**HEPACAM – Hepatic and glial cell adhesion molecule in Macaca fascicularis**

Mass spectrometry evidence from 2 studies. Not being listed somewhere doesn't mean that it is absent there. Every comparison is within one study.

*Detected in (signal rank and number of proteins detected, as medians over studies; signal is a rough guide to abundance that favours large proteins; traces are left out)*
* spinal cord  no. 680 of 5200 (1 study)
* cerebral cortex  no. 750 of 5300 (1 study)

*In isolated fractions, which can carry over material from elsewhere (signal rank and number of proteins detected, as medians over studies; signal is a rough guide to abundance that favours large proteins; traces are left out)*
* cerebral cortex, synaptosomes  no. 850 of 7900 (1 study)